Title: Metabolites in culture medium of human BT-474 breast cancer cells treated with the FASN inhibitor TVB-3166 versus vehicle

Medium was taken from BT-474 breast cancer cells after 24 h with 5 µM TVB-3166 or DMSO vehicle. TVB-3166 selectively inhibits fatty acid synthase, which builds palmitate from malonyl-CoA and acetyl-CoA. Metabolites were measured by targeted HILIC tandem mass spectrometry in negative mode.

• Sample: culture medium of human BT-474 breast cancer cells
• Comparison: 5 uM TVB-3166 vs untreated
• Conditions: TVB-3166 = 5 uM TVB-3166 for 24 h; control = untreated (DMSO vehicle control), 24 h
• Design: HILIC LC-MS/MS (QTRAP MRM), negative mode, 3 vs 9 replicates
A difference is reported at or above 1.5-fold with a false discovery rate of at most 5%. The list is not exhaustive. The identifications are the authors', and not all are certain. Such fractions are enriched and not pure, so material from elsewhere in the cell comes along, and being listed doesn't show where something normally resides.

Of 53 compounds compared, 2 were higher and 1 lower in “TVB-3166” than in “control”.

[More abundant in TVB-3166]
molecule,factor,same_direction_in
Malonic acid,36x,3/3
Succinic acid,2.3x,3/3

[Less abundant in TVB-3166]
name,factor,same_direction_in
Pyruvic acid,2.9x,3/3

Malonic acid rises about 36-fold, succinic acid about 2-fold, and pyruvic acid falls about 3-fold.